PADG_06488 PPIase cyclophilin-type domain-containing protein, Paracoccidioides brasiliensis [C1GGQ1]

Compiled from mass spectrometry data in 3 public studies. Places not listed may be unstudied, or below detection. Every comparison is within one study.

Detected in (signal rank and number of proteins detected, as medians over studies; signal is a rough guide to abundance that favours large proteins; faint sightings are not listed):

yeast cells	rank 16 of 1200 (1 study)
cultured cells	rank 27 of 1000 (2 studies, 6 to 48)

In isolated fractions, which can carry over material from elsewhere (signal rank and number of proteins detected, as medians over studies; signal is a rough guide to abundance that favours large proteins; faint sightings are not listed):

cultured cells, extracellular vesicles	rank 190 of 660 (1 study)